Title: APZ42_033282, 60S ribosomal protein L30, Daphnia magna

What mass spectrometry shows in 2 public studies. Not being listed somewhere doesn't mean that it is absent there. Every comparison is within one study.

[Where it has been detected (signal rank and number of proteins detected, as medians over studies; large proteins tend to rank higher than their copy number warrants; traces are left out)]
- whole organism: rank 130 of 2300 (1 study)
- whole body: rank 200 of 4400 (1 study)
- gut: rank 270 of 5000 (1 study)